== Rattus norvegicus Acox2 – Peroxisomal acyl-coenzyme A oxidase 2 [P97562] ==

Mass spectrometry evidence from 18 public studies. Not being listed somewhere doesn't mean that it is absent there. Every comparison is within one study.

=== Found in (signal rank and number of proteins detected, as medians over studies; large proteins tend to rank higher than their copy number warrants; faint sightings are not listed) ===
• liver	#210 of 3300 (13 studies, middle half 160 to 240)
• primary hepatocytes	#280 of 2200 (1 study)
• heart	#2900 of 4600 (1 study)
• kidney	#4800 of 7300 (3 studies, 2400 to 4900)

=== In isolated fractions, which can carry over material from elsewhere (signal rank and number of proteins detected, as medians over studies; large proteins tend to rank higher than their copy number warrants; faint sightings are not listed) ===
• liver, microsomes	#570 of 5400 (1 study)

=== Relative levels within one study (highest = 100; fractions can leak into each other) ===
• liver 100, kidney 1

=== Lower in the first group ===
• ZSF1 obese HFpEF vs WKY control [liver of rats]: 2.2× (n=5)

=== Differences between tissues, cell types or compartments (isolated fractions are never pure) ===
• brain vs liver [Rattus norvegicus]: quantified only in liver (n=3)
• kidney vs liver [Rattus norvegicus]: quantified only in liver (n=3)
• liver vs brain [Rattus norvegicus]: 130× higher (n=8, technical repeats)
• testis vs kidney [Rattus norvegicus]: 3.8× lower (n=4)
• testis vs liver [Rattus norvegicus]: quantified only in liver (n=3)